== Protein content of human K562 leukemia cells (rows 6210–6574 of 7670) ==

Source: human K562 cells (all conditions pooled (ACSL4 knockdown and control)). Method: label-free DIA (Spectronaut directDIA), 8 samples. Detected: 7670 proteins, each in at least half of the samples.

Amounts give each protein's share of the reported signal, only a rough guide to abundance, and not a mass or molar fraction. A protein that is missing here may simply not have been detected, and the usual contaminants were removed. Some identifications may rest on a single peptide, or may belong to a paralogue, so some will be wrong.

* MGRN1, E3 ubiquitin-protein ligase MGRN1; 4.4 ppm
* FANCA, Fanconi anemia group A protein; 4.4 ppm
* ACACB, Acetyl-CoA carboxylase 2; 4.4 ppm
* R3HCC1L, Coiled-coil domain-containing protein R3HCC1L; 4.4 ppm
* TMEM181, Transmembrane protein 181; 4.4 ppm, seen in 7 of 8
* ANGEL2, Protein angel homolog 2; 4.4 ppm
* SELENON, Selenoprotein N; 4.4 ppm, seen in 5 of 8
* PARP4, Protein mono-ADP-ribosyltransferase PARP4; 4.4 ppm
* ICA1, Islet cell autoantigen 1; 4.4 ppm
* PDZD11, PDZ domain-containing protein 11; 4.4 ppm
* PXMP4, Peroxisomal membrane protein 4; 4.4 ppm
* RGS14, Regulator of G-protein signaling 14; 4.4 ppm
* USP27X, Ubiquitin carboxyl-terminal hydrolase 27; 4.4 ppm
* FNDC3B, Fibronectin type III domain-containing protein 3B; 4.4 ppm
* PIP4P2, Type 2 phosphatidylinositol 4,5-bisphosphate 4-phosphatase; 4.4 ppm
* WDR62, WD repeat-containing protein 62; 4.4 ppm
* TOM1, Target of Myb1 membrane trafficking protein; 4.4 ppm
* CEP97, Centrosomal protein of 97 kDa; 4.4 ppm
* KIF1A, Kinesin-like protein KIF1A; 4.4 ppm
* ZNF646, Zinc finger protein 646; 4.4 ppm
* SNRNP35, U11/U12 small nuclear ribonucleoprotein 35 kDa protein; 4.4 ppm
* IKBKG, NF-kappa-B essential modulator; 4.4 ppm
* CD84, SLAM family member 5; 4.4 ppm
* ITPKA, Inositol-trisphosphate 3-kinase A; 4.4 ppm
* ARHGEF11, Rho guanine nucleotide exchange factor 11; 4.4 ppm
* MTNAP1, Mitochondrial nucleoid-associated protein 1; 4.3 ppm
* NOCT, Nocturnin; 4.3 ppm
* TLE5, TLE family member 5; 4.3 ppm
* MIF4GD, MIF4G domain-containing protein; 4.3 ppm
* SETD7, Histone-lysine N-methyltransferase SETD7; 4.3 ppm
* TRMT2B, tRNA (uracil-5-)-methyltransferase homolog B; 4.3 ppm
* COQ10B, Coenzyme Q-binding protein COQ10 homolog B, mitochondrial; 4.3 ppm, seen in 7 of 8
* RNF34, E3 ubiquitin-protein ligase RNF34; 4.3 ppm
* TAF5L, TAF5-like RNA polymerase II p300/CBP-associated factor-associated factor 65 kDa subunit 5L; 4.3 ppm
* COQ3, Ubiquinone biosynthesis O-methyltransferase, mitochondrial; 4.3 ppm
* ADAT2, tRNA-specific adenosine deaminase 2; 4.3 ppm
* SYNJ2BP, Synaptojanin-2-binding protein; 4.3 ppm
* SFT2D2, Vesicle transport protein SFT2B; 4.3 ppm
* NATD1, Protein NATD1; 4.3 ppm, seen in 7 of 8
* ENSEMBL:ENSBTAP00000014147, taurus) 12 kDa protein; 4.3 ppm, seen in 7 of 8
* TMF1, TATA element modulatory factor; 4.3 ppm
* ITM2C, Integral membrane protein 2C; 4.3 ppm
* TNFRSF10A, Tumor necrosis factor receptor superfamily member 10A; 4.3 ppm
* TWNK, Twinkle mtDNA helicase; 4.3 ppm
* PEX13, Peroxisomal membrane protein PEX13; 4.3 ppm
* SAPCD2, Suppressor APC domain-containing protein 2; 4.3 ppm
* TRAF3IP3, TRAF3-interacting JNK-activating modulator; 4.3 ppm, seen in 6 of 8
* TLCD1, TLC domain-containing protein 1; 4.3 ppm
* ARK2N, Protein ARK2N; 4.3 ppm
* NT5C3B, 7-methylguanosine phosphate-specific 5'-nucleotidase; 4.3 ppm, seen in 7 of 8
* FCHSD1, F-BAR and double SH3 domains protein 1; 4.3 ppm
* EVI5L, EVI5-like protein; 4.3 ppm
* DLG3, Disks large homolog 3; 4.3 ppm
* ARHGAP10, Rho GTPase-activating protein 10; 4.3 ppm
* ZNF48, Zinc finger protein 48; 4.3 ppm
* GXYLT1, Glucoside xylosyltransferase 1; 4.3 ppm
* TCP11L1, T-complex protein 11-like protein 1; 4.3 ppm
* PDSS2, All trans-polyprenyl-diphosphate synthase PDSS2; 4.3 ppm
* CDIPT, CDP-diacylglycerol--inositol 3-phosphatidyltransferase; 4.3 ppm
* PTPRJ, Receptor-type tyrosine-protein phosphatase eta; 4.2 ppm
* AHDC1, Transcription factor Gibbin; 4.2 ppm
* C19orf12, Protein C19orf12; 4.2 ppm, seen in 7 of 8
* BRPF3, Bromodomain and PHD finger-containing protein 3; 4.2 ppm
* DIP2A, Disco-interacting protein 2 homolog A; 4.2 ppm
* CDCA3, Cell division cycle-associated protein 3; 4.2 ppm
* TGFBRAP1, Transforming growth factor-beta receptor-associated protein 1; 4.2 ppm
* ATG2B, Autophagy-related protein 2 homolog B; 4.2 ppm
* DIAPH2, Protein diaphanous homolog 2; 4.2 ppm
* FOXP4, Forkhead box protein P4; 4.2 ppm
* MFSD6, Major facilitator superfamily domain-containing protein 6; 4.2 ppm
* MCRIP2, MAPK regulated corepressor interacting protein 2; 4.2 ppm
* LRRC8D, Volume-regulated anion channel subunit LRRC8D; 4.2 ppm
* PDCD7, Programmed cell death protein 7; 4.2 ppm
* CCDC82, Coiled-coil domain-containing protein 82; 4.2 ppm
* USP1, Ubiquitin carboxyl-terminal hydrolase 1; 4.2 ppm
* ARHGEF10, Rho guanine nucleotide exchange factor 10; 4.2 ppm
* RAB20, Ras-related protein Rab-20; 4.2 ppm
* FYN, Tyrosine-protein kinase Fyn; 4.2 ppm
* MRC2, C-type mannose receptor 2; 4.2 ppm, seen in 7 of 8
* GRK4, G protein-coupled receptor kinase 4; 4.2 ppm, seen in 7 of 8
* KNL1, Outer kinetochore KNL1 complex subunit KNL1; 4.2 ppm
* HMGCR, 3-hydroxy-3-methylglutaryl-coenzyme A reductase; 4.2 ppm
* MPLKIP, M-phase-specific PLK1-interacting protein; 4.2 ppm
* ERLIN1, Erlin-1; 4.2 ppm
* ALS2, Alsin; 4.2 ppm
* PIGN, GPI ethanolamine phosphate transferase 1; 4.2 ppm
* CYTH1, Cytohesin-1; 4.2 ppm
* ZBTB10, Zinc finger and BTB domain-containing protein 10; 4.2 ppm
* ICAM4, Intercellular adhesion molecule 4; 4.2 ppm
* STX10, Syntaxin-10; 4.2 ppm, seen in 7 of 8
* SEC24D, Protein transport protein Sec24D; 4.2 ppm
* RFXAP, Regulatory factor X-associated protein; 4.2 ppm
* RINL, Ras and Rab interactor-like protein; 4.2 ppm
* RNF220, E3 ubiquitin-protein ligase RNF220; 4.2 ppm
* C2CD5, C2 domain-containing protein 5; 4.2 ppm
* ZKSCAN8, Zinc finger protein with KRAB and SCAN domains 8; 4.2 ppm
* USF2, Upstream stimulatory factor 2; 4.1 ppm
* PCBD2, Pterin-4-alpha-carbinolamine dehydratase 2; 4.1 ppm, seen in 6 of 8
* CENPO, Centromere protein O; 4.1 ppm
* DCAF5, DDB1- and CUL4-associated factor 5; 4.1 ppm
* ITPKC, Inositol-trisphosphate 3-kinase C; 4.1 ppm, seen in 7 of 8
* KANSL2, KAT8 regulatory NSL complex subunit 2; 4.1 ppm
* CLIP2, CAP-Gly domain-containing linker protein 2; 4.1 ppm
* TTC13, Tetratricopeptide repeat protein 13; 4.1 ppm
* AP4E1, AP-4 complex subunit epsilon-1; 4.1 ppm
* ST3GAL1, CMP-N-acetylneuraminate-beta-galactosamide-alpha-2,3-sialyltransferase 1; 4.1 ppm, seen in 7 of 8
* CRAT, Carnitine O-acetyltransferase; 4.1 ppm
* DENND4A, C-myc promoter-binding protein; 4.1 ppm
* DNM1, Dynamin-1; 4.1 ppm
* CSNK1G1, Casein kinase I isoform gamma-1; 4.1 ppm
* GALNS, N-acetylgalactosamine-6-sulfatase; 4.1 ppm
* MAP3K2, Mitogen-activated protein kinase kinase kinase 2; 4.1 ppm
* CCNL1, Cyclin-L1; 4.1 ppm
* CHFR, E3 ubiquitin-protein ligase CHFR; 4.1 ppm
* NCKAP5L, Nck-associated protein 5-like; 4.1 ppm
* CHST12, Carbohydrate sulfotransferase 12; 4.1 ppm, seen in 7 of 8
* ENSEMBL:ENSBTAP00000024146, taurus) similar to alpha-2-macroglobulin isoform 1; 4.1 ppm
* ARAP3, Arf-GAP with Rho-GAP domain, ANK repeat and PH domain-containing protein 3; 4.1 ppm
* SLC20A2, Sodium-dependent phosphate transporter 2; 4.1 ppm
* ITFG2, KICSTOR complex protein ITFG2; 4.1 ppm
* GIPC3, PDZ domain-containing protein GIPC3; 4.1 ppm
* VEZF1, Vascular endothelial zinc finger 1; 4.1 ppm
* GPBP1L1, Vasculin-like protein 1; 4.1 ppm, seen in 6 of 8
* MPRIP, Myosin phosphatase Rho-interacting protein; 4.1 ppm
* MAP4K2, Mitogen-activated protein kinase kinase kinase kinase 2; 4.1 ppm
* HPS5, BLOC-2 complex member HPS5; 4.1 ppm
* RCOR2, REST corepressor 2; 4.1 ppm
* ZNF761, Zinc finger protein 761; 4.1 ppm
* CCDC88B, Coiled-coil domain-containing protein 88B; 4.1 ppm, seen in 7 of 8
* CENPI, Centromere protein I; 4.1 ppm
* PNKD, Probable thioesterase PNKD; 4.1 ppm
* SENP7, Sentrin-specific protease 7; 4 ppm
* RABEP1, Rab GTPase-binding effector protein 1; 4 ppm
* TECPR2, Tectonin beta-propeller repeat-containing protein 2; 4 ppm, seen in 7 of 8
* RASSF2, Ras association domain-containing protein 2; 4 ppm
* SNX14, Sorting nexin-14; 4 ppm
* PEDS1, Plasmanylethanolamine desaturase 1; 4 ppm
* MPZL1, Myelin protein zero-like protein 1; 4 ppm
* INF2, Inverted formin-2; 4 ppm
* TAF10, Transcription initiation factor TFIID subunit 10; 4 ppm
* RAI1, Retinoic acid-induced protein 1; 4 ppm
* KPTN, KICSTOR complex protein kaptin; 4 ppm
* RHBDD2, Rhomboid domain-containing protein 2; 4 ppm
* WDR20, WD repeat-containing protein 20; 4 ppm
* GPAM, Glycerol-3-phosphate acyltransferase 1, mitochondrial; 4 ppm
* NHERF2, Na(+)/H(+) exchange regulatory cofactor NHE-RF2; 4 ppm
* CFL2, Cofilin-2; 4 ppm
* CYTH3, Cytohesin-3; 4 ppm, seen in 7 of 8
* SUMF1, Formylglycine-generating enzyme; 4 ppm
* NR3C1, Glucocorticoid receptor; 4 ppm
* ACSL6, Long-chain-fatty-acid--CoA ligase 6; 4 ppm
* FAM83H, Protein FAM83H; 4 ppm
* SLC12A6, Solute carrier family 12 member 6; 4 ppm
* EIF2AK1, Eukaryotic translation initiation factor 2-alpha kinase 1; 4 ppm
* NUDT18, 8-oxo-dGDP phosphatase NUDT18; 4 ppm
* WDR83, WD repeat domain-containing protein 83; 4 ppm
* RAVER2, Ribonucleoprotein PTB-binding 2; 4 ppm
* CDC42SE1, CDC42 small effector protein 1; 4 ppm
* NCOA2, Nuclear receptor coactivator 2; 4 ppm
* KLHL11, Kelch-like protein 11; 4 ppm
* GDPGP1, GDP-D-glucose phosphorylase 1; 4 ppm
* MDP1, Magnesium-dependent phosphatase 1; 4 ppm, seen in 7 of 8
* MTRF1L, Peptide chain release factor 1-like, mitochondrial; 3.9 ppm
* REEP3, Receptor expression-enhancing protein 3; 3.9 ppm, seen in 7 of 8
* PLEKHO2, Pleckstrin homology domain-containing family O member 2; 3.9 ppm
* DDX19B, ATP-dependent RNA helicase DDX19B; 3.9 ppm
* KANK1, KN motif and ankyrin repeat domain-containing protein 1; 3.9 ppm, seen in 7 of 8
* NDE1, Nuclear distribution protein nudE homolog 1; 3.9 ppm
* METTL15, 12S rRNA N(4)-cytidine methyltransferase METTL15; 3.9 ppm
* NRBF2, Nuclear receptor-binding factor 2; 3.9 ppm
* KAT5, Histone acetyltransferase KAT5; 3.9 ppm
* FUT4, Alpha-(1,3)-fucosyltransferase 4; 3.9 ppm
* GLB1L2, Beta-galactosidase-1-like protein 2; 3.9 ppm
* SREK1IP1, Protein SREK1IP1; 3.9 ppm
* UBE2J2, Ubiquitin-conjugating enzyme E2 J2; 3.9 ppm
* ABITRAM, Protein Abitram; 3.9 ppm
* MPP2, MAGUK p55 subfamily member 2; 3.9 ppm, seen in 7 of 8
* CHPF2, Chondroitin sulfate glucuronyltransferase; 3.9 ppm
* ETV3, ETS translocation variant 3; 3.9 ppm
* AMMECR1L, AMMECR1-like protein; 3.9 ppm
* ZNF696, Zinc finger protein 696; 3.9 ppm
* KDM8, Bifunctional peptidase and arginyl-hydroxylase JMJD5; 3.9 ppm
* FADS3, Fatty acid desaturase 3; 3.9 ppm
* MGAT5, Alpha-1,6-mannosylglycoprotein 6-beta-N-acetylglucosaminyltransferase A; 3.9 ppm
* FLYWCH1, FLYWCH-type zinc finger-containing protein 1; 3.9 ppm
* CENPN, Centromere protein N; 3.9 ppm
* FOXJ3, Forkhead box protein J3; 3.9 ppm
* TRANK1, TPR and ankyrin repeat-containing protein 1; 3.9 ppm
* POF1B, Protein POF1B; 3.9 ppm
* RAB3A, Ras-related protein Rab-3A; 3.9 ppm
* CTIF, CBP80/20-dependent translation initiation factor; 3.8 ppm
* SLC5A3, Sodium/myo-inositol cotransporter; 3.8 ppm
* ZFY/ZFX, Zinc finger Y-chromosomal protein; 3.8 ppm
* UGCG, Ceramide glucosyltransferase; 3.8 ppm
* TBC1D20, TBC1 domain family member 20; 3.8 ppm
* RPL22L1, Ribosomal protein eL22-like; 3.8 ppm, seen in 7 of 8
* FBXL19, F-box/LRR-repeat protein 19; 3.8 ppm, seen in 7 of 8
* KBTBD6/KBTBD7, Kelch repeat and BTB domain-containing protein 6; 3.8 ppm, seen in 7 of 8
* FAM136A, Protein FAM136A; 3.8 ppm
* ECT2, Protein ECT2; 3.8 ppm
* ATE1, Arginyl-tRNA--protein transferase 1; 3.8 ppm
* PEMT, Phosphatidylethanolamine N-methyltransferase; 3.8 ppm, seen in 6 of 8
* NRBP2, Nuclear receptor-binding protein 2; 3.8 ppm
* TRIM59, Tripartite motif-containing protein 59; 3.8 ppm
* FBXL15, F-box/LRR-repeat protein 15; 3.8 ppm
* ZNF724, Zinc finger protein 724; 3.8 ppm
* OSBPL7, Oxysterol-binding protein-related protein 7; 3.8 ppm
* ZSCAN25, Zinc finger and SCAN domain-containing protein 25; 3.8 ppm, seen in 7 of 8
* SMPD2, Sphingomyelin phosphodiesterase 2; 3.8 ppm
* SPECC1, Cytospin-B; 3.8 ppm
* ERCC4, DNA repair endonuclease XPF; 3.8 ppm
* DOP1B, Protein DOP1B; 3.8 ppm
* FBXO46, F-box only protein 46; 3.8 ppm
* DPH7, Diphthine methyltransferase; 3.8 ppm
* TMEM263, Transmembrane protein 263; 3.8 ppm
* SNX18, Sorting nexin-18; 3.8 ppm
* ZNF217, Zinc finger protein 217; 3.8 ppm
* DPYSL3, Dihydropyrimidinase-related protein 3; 3.8 ppm
* TNRC6B, Trinucleotide repeat-containing gene 6B protein; 3.8 ppm
* CAMLG, Guided entry of tail-anchored proteins factor CAMLG; 3.8 ppm
* ROR2, Tyrosine-protein kinase transmembrane receptor ROR2; 3.8 ppm
* EEF1AKMT2, EEF1A lysine methyltransferase 2; 3.8 ppm
* HSP90AB2P, Putative heat shock protein HSP 90-beta 2; 3.8 ppm, seen in 7 of 8
* EXOC6B, Exocyst complex component 6B; 3.8 ppm
* UBA7, Ubiquitin-like modifier-activating enzyme 7; 3.8 ppm, seen in 6 of 8
* MAP3K11, Mitogen-activated protein kinase kinase kinase 11; 3.8 ppm
* MAF1, Repressor of RNA polymerase III transcription MAF1 homolog; 3.8 ppm
* FANCG, Fanconi anemia group G protein; 3.8 ppm
* WDSUB1, WD repeat, SAM and U-box domain-containing protein 1; 3.7 ppm
* RUBCN, Run domain Beclin-1-interacting and cysteine-rich domain-containing protein; 3.7 ppm
* TRMT12, tRNA wybutosine-synthesizing protein 2 homolog; 3.7 ppm, seen in 7 of 8
* TTC14, Tetratricopeptide repeat protein 14; 3.7 ppm
* CRTC2, CREB-regulated transcription coactivator 2; 3.7 ppm
* PIK3C2B, Phosphatidylinositol 4-phosphate 3-kinase C2 domain-containing subunit beta; 3.7 ppm
* ZNF865, Zinc finger protein 865; 3.7 ppm
* HMX3, Homeobox protein HMX3; 3.7 ppm
* HOMER1, Homer protein homolog 1; 3.7 ppm
* SIN3B, Paired amphipathic helix protein Sin3b; 3.7 ppm
* RGL2, Ral guanine nucleotide dissociation stimulator-like 2; 3.7 ppm
* MDK, Midkine; 3.7 ppm
* TAF3, Transcription initiation factor TFIID subunit 3; 3.7 ppm
* INPP5D, Phosphatidylinositol 3,4,5-trisphosphate 5-phosphatase 1; 3.7 ppm
* CLSPN, Claspin; 3.7 ppm
* FRMD8, FERM domain-containing protein 8; 3.7 ppm
* TMEM102, Transmembrane protein 102; 3.7 ppm
* TRAPPC14, Trafficking protein particle complex subunit 14; 3.7 ppm
* DGLUCY, D-glutamate cyclase, mitochondrial; 3.7 ppm, seen in 7 of 8
* FHIP1B, FHF complex subunit HOOK-interacting protein 1B; 3.7 ppm
* PLEKHA2, Pleckstrin homology domain-containing family A member 2; 3.7 ppm
* METTL26, Methyltransferase-like 26; 3.7 ppm
* OS9, Protein OS-9; 3.7 ppm
* TPD52, Tumor protein D52; 3.7 ppm
* TMEM208, Transmembrane protein 208; 3.7 ppm
* ITGA4, Integrin alpha-4; 3.7 ppm, seen in 6 of 8
* AP3M2, AP-3 complex subunit mu-2; 3.7 ppm
* HYPK, Huntingtin-interacting protein K; 3.7 ppm, seen in 7 of 8
* CMTM6, CKLF-like MARVEL transmembrane domain-containing protein 6; 3.7 ppm, seen in 7 of 8
* SERPINF1, Pigment epithelium-derived factor; 3.7 ppm
* UNK, RING finger protein unkempt homolog; 3.7 ppm
* DTNA, Dystrobrevin alpha; 3.7 ppm
* NSMCE2, E3 SUMO-protein ligase NSE2; 3.7 ppm
* JMJD1C, Probable JmjC domain-containing histone demethylation protein 2C; 3.7 ppm
* TMED2, Transmembrane emp24 domain-containing protein 2; 3.7 ppm
* PTPN18, Tyrosine-protein phosphatase non-receptor type 18; 3.7 ppm
* CCPG1, Cell cycle progression protein 1; 3.7 ppm
* RABEP2, Rab GTPase-binding effector protein 2; 3.7 ppm, seen in 6 of 8
* SELENOK, Selenoprotein K; 3.7 ppm, seen in 7 of 8
* MARCHF6, E3 ubiquitin-protein ligase MARCHF6; 3.6 ppm, seen in 7 of 8
* SPIN4, Spindlin-4; 3.6 ppm
* GYS1, Glycogen [starch] synthase, muscle; 3.6 ppm
* POMGNT2, Protein O-linked-mannose beta-1,4-N-acetylglucosaminyltransferase 2; 3.6 ppm
* TBC1D2, TBC1 domain family member 2A; 3.6 ppm, seen in 7 of 8
* FAIM, Fas apoptotic inhibitory molecule 1; 3.6 ppm
* CENPL, Centromere protein L; 3.6 ppm
* RUFY2, RUN and FYVE domain-containing protein 2; 3.6 ppm, seen in 7 of 8
* TEX2, Testis-expressed protein 2; 3.6 ppm
* TNIP1, TNFAIP3-interacting protein 1; 3.6 ppm
* GNB4, Guanine nucleotide-binding protein subunit beta-4; 3.6 ppm
* RPS6KA4, Ribosomal protein S6 kinase alpha-4; 3.6 ppm, seen in 4 of 8
* SELENOT, Thioredoxin reductase-like selenoprotein T; 3.6 ppm, seen in 7 of 8
* EPSTI1, Epithelial-stromal interaction protein 1; 3.6 ppm, seen in 4 of 8
* SINHCAF, SIN3-HDAC complex-associated factor; 3.6 ppm
* WHR1, Winged helix repair factor 1; 3.6 ppm
* SLC44A1, Choline transporter-like protein 1; 3.6 ppm
* FCF1, rRNA-processing protein FCF1 homolog; 3.6 ppm, seen in 5 of 8
* RNF31, E3 ubiquitin-protein ligase RNF31; 3.6 ppm
* SETD1B, Histone-lysine N-methyltransferase SETD1B; 3.6 ppm
* ABLIM3, Actin-binding LIM protein 3; 3.6 ppm, seen in 7 of 8
* SH2B1, SH2B adapter protein 1; 3.6 ppm
* TRAF3IP1, TRAF3-interacting protein 1; 3.6 ppm
* CDK2AP1, Cyclin-dependent kinase 2-associated protein 1; 3.6 ppm
* MED31, Mediator of RNA polymerase II transcription subunit 31; 3.6 ppm
* FAM114A1, Protein NOXP20; 3.6 ppm
* BRF1, Transcription factor IIIB 90 kDa subunit; 3.6 ppm
* KCTD21, BTB/POZ domain-containing protein KCTD21; 3.6 ppm
* ATRN, Attractin; 3.6 ppm
* MAZ, Myc-associated zinc finger protein; 3.6 ppm
* KDM4A, Lysine-specific demethylase 4A; 3.6 ppm
* AKAP10, A-kinase anchor protein 10, mitochondrial; 3.6 ppm
* MAP2K5, Dual specificity mitogen-activated protein kinase kinase 5; 3.6 ppm
* DCUN1D3, DCN1-like protein 3; 3.6 ppm, seen in 7 of 8
* TTC17, Tetratricopeptide repeat protein 17; 3.6 ppm
* PCTP, Phosphatidylcholine transfer protein; 3.6 ppm
* COX17, Cytochrome c oxidase copper chaperone; 3.5 ppm
* KDM6A, Lysine-specific demethylase 6A; 3.5 ppm
* MINDY1, Ubiquitin carboxyl-terminal hydrolase MINDY-1; 3.5 ppm, seen in 7 of 8
* ARVCF, Splicing regulator ARVCF; 3.5 ppm
* NMU, Neuromedin-U; 3.5 ppm
* DBF4, Protein DBF4 homolog A; 3.5 ppm
* SNRK, SNF-related serine/threonine-protein kinase; 3.5 ppm
* POMK, Protein O-mannose kinase; 3.5 ppm
* POC5, Centrosomal protein POC5; 3.5 ppm
* DNAJC25, DnaJ homolog subfamily C member 25; 3.5 ppm
* SUMO2, Small ubiquitin-related modifier 2; 3.5 ppm
* ATP23, Mitochondrial inner membrane protease ATP23 homolog; 3.5 ppm
* KIF18B, Kinesin-like protein KIF18B; 3.5 ppm
* FES, Tyrosine-protein kinase Fes/Fps; 3.5 ppm, seen in 7 of 8
* FHL2, Four and a half LIM domains protein 2; 3.5 ppm
* MYSM1, Deubiquitinase MYSM1; 3.5 ppm
* ADGRE5, Adhesion G protein-coupled receptor E5; 3.5 ppm
* KLHL26, Kelch-like protein 26; 3.5 ppm
* ERCC8, DNA excision repair protein ERCC-8; 3.5 ppm, seen in 7 of 8
* MSRA, Mitochondrial peptide methionine sulfoxide reductase; 3.5 ppm
* KIAA0930, Uncharacterized protein KIAA0930; 3.5 ppm, seen in 5 of 8
* SH3GL3, Endophilin-A3; 3.5 ppm
* UBE2L6, Ubiquitin/ISG15-conjugating enzyme E2 L6; 3.5 ppm
* BRCA2, Breast cancer type 2 susceptibility protein; 3.4 ppm
* GPR108, Protein GPR108; 3.4 ppm
* SLC25A15, Mitochondrial ornithine transporter 1; 3.4 ppm
* WDR89, WD repeat-containing protein 89; 3.4 ppm
* ZNF276, Zinc finger protein 276; 3.4 ppm, seen in 7 of 8
* NCOA7, Nuclear receptor coactivator 7; 3.4 ppm
* FBN2, Fibrillin-2; 3.4 ppm
* BRWD3, Bromodomain and WD repeat-containing protein 3; 3.4 ppm
* MTIF3, Translation initiation factor IF-3, mitochondrial; 3.4 ppm
* KANK2, KN motif and ankyrin repeat domain-containing protein 2; 3.4 ppm
* ZSCAN26, Zinc finger and SCAN domain-containing protein 26; 3.4 ppm
* MAPK12, Mitogen-activated protein kinase 12; 3.4 ppm
* DDX11L8, Putative ATP-dependent DNA helicase DDX11-like protein 8; 3.4 ppm
* PEX26, Peroxisome assembly protein 26; 3.4 ppm
* FEZ2, Fasciculation and elongation protein zeta-2; 3.4 ppm, seen in 7 of 8
* ACBD5, Acyl-CoA-binding domain-containing protein 5; 3.4 ppm
* CLCN4, H(+)/Cl(-) exchange transporter 4; 3.4 ppm, seen in 7 of 8
* HIVEP2, Transcription factor HIVEP2; 3.4 ppm
* SIK2, Serine/threonine-protein kinase SIK2; 3.4 ppm
* MAFF, Transcription factor MafF; 3.4 ppm
* KCTD7, BTB/POZ domain-containing protein KCTD7; 3.4 ppm
* SGK3, Serine/threonine-protein kinase Sgk3; 3.4 ppm
* SLC4A7, Sodium bicarbonate cotransporter 3; 3.4 ppm
* CCDC91, Coiled-coil domain-containing protein 91; 3.4 ppm
* ZNF689, Zinc finger protein 689; 3.4 ppm
* SLC25A30, Kidney mitochondrial carrier protein 1; 3.4 ppm, seen in 4 of 8
* PTEN, Phosphatidylinositol 3,4,5-trisphosphate 3-phosphatase and dual-specificity protein phosphatase PTEN; 3.4 ppm
* KLHL36, Kelch-like protein 36; 3.4 ppm
* TMEM163, Transmembrane protein 163; 3.4 ppm
* SLC25A44, Solute carrier family 25 member 44; 3.4 ppm
* SNAP47, Synaptosomal-associated protein 47; 3.4 ppm
* DPP8, Dipeptidyl peptidase 8; 3.4 ppm
* COP1, E3 ubiquitin-protein ligase COP1; 3.4 ppm
* COMMD1, COMM domain-containing protein 1; 3.4 ppm
* DEPDC1B, DEP domain-containing protein 1B; 3.4 ppm
* COQ9, Ubiquinone biosynthesis protein COQ9, mitochondrial; 3.4 ppm
* DDB2, DNA damage-binding protein 2; 3.4 ppm
* CRACR2A, EF-hand calcium-binding domain-containing protein 4B; 3.3 ppm
* LPIN1, Phosphatidate phosphatase LPIN1; 3.3 ppm